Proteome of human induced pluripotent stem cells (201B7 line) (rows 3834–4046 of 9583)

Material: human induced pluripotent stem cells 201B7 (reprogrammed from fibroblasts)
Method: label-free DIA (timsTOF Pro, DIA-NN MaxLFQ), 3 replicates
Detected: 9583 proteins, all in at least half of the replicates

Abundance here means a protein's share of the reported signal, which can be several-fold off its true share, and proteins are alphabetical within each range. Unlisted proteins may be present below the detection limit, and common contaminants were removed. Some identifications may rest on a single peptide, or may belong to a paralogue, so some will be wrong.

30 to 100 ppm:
AAK1
ABHD11
ABHD14B
ACTN2
ACTR1B
ADPGK
AIG1
AK6
AKAP13
AMZ2
ANKRD46
ARID4B
ARIH1
ARMC9
ARMCX2
ARMH3
ARSA
ATP2B4
BLM
BPNT2
BRAP
C16orf87
C2CD5
C2orf69
CAMKMT
CAPN6
CCDC12
CD81
CDC42BPB
CDC42EP4
CDIPT
CENPH
CEP170B
CERS4
CHAC2
CHCHD1
CHD2
CHMP3
CHMP4A
CNMD
COA7
COL6A2
COX7C
CYP51A1
DCAF8
DCLK1
DCX
DDB2
DERL2
DLGAP4
DMXL1
DNA2
DOHH
DPH3
DPYSL5
DUSP12
DUSP3
DVL2
ECD
ECE1
EDRF1
EEFSEC
EHD1
ERAL1
ERC1
EXOC8
FAM120A
FAM124A
FAM20B
FARS2
FBXW11
FGD4
FHIP2A
FUCA1
GBE1
GDAP1
GDE1
GEMIN6
GNA11
GRK2
HAUS5
HDDC3
HERC2
HIC2
HIRIP3
HOOK1
HSDL2
ICMT
IKBIP
INPP4A
INTS5
JMJD1C
KAT8
KDM6A
KIF21A
LBH
LIPA
LRRC57
LRRN1
LSR
LYRM7
MAPKAPK2
MECR
MED18
MGA
MIEF1
MRI1
MRPL10
MRPS16
MSI1
MUL1
MVK
MYD88
MYO5C
NAA16
NOM1
NRAP
NRBF2
NSMCE1
NSUN6
NWD2
OSBPL1A
OTULIN
PAN2
PAPSS2
PCYT1B
PCYT2
PDIA5
PDLIM2
PDSS2
PEX1
PHC1
PHKA2
PIAS1
PIK3R2
PINX1
PIP4P1
PITPNA
PJA2
PLOD2
PLXDC2
PMS1
POLE2
POLR3D
PPCDC
PPDPF
PPFIA1
PPP1R18
PPP1R1B
PRKCD
PRODH
PROM1
PTPN6
PTPRF
QPCTL
RAB19
RAB39A
RAB43
RABAC1
RAD1
RAF1
RARRES2
RB1
RBM19
RBM26
RNASET2
RYBP
SCAF1
SECISBP2
SFXN2
SGTB
SHARPIN
SHOC2
SIX4
SLC4A7
SMG6
SNX4
SPECC1L
SPINT2
STAT5B
STXBP1
STXBP4
SURF2
SV2A
SYN3
SYT1
SZRD1
TBC1D9B
TCAF1
TFB1M
TLCD1
TLE3
TLK2
TMEM209
TMEM230
TOR1AIP1
TPM2
TRAPPC6B
TSPAN6
TTC19
UBE2T
USP25
VIPAS39
VPS18
VRK3
WASL
WDR76
WRNIP1
ZFC3H1
ZMYM4
ZNF219
ZNF22
ZNF579